== CNAG_03040 (Transketolase) in Cryptococcus neoformans [J9VM30] ==

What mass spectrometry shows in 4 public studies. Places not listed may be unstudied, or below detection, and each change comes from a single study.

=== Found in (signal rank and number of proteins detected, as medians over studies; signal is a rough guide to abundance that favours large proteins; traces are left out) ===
- cultured cells [no. 320 of 2700 (3 studies, 300 to 390)]

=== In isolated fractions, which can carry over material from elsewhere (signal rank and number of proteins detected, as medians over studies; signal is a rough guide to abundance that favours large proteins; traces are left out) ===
- cultured cells, cytoplasm [no. 58 of 820 (1 study)]

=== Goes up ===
- DMEM at 37°C and 5% CO2 vs YPD at 30°C, wild type — Cryptococcus neoformans KN99 cells — 2.4× (n=4)